== Protein-export membrane protein SecG (BT_4378), Bacteroides thetaiotaomicron [Q89ZJ9] ==

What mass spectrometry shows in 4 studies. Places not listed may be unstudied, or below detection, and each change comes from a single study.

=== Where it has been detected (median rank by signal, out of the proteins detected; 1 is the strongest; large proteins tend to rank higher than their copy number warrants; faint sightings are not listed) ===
- cultured cells; no. 470 of 2000 (3 studies, 450 to 1400)

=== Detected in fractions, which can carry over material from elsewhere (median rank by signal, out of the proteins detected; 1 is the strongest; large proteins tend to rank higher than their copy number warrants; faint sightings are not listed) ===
- cultured cells, membranes; no. 44 of 3200 (1 study)

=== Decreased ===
- rokA deletion in ppGpp0 background vs ppGpp0 alone — whole cells of Bacteroides thetaiotaomicron VPI-5482 — 1.6x (n=6)